**pvdD Pyoverdine synthetase D in Pseudomonas aeruginosa**

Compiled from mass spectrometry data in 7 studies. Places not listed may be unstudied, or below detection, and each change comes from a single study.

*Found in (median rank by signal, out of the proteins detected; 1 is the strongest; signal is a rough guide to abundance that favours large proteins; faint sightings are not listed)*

  intracellular in epithelial cells (Pseudomonas aeruginosa with Homo sapiens): no. 1000 of 4200 (1 study)
  cultured cells: no. 1100 of 3300 (7 studies, 120 to 2400)
  cultured cells (Pseudomonas aeruginosa with Pseudomonas phage phiKZ): no. 1400 of 3300 (1 study)

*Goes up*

  nutrient-replete growth vs 48 h nitrogen starvation, in Pseudomonas aeruginosa UCBPP-PA14 cells in MOPS minimal medium: 19-fold (n=4)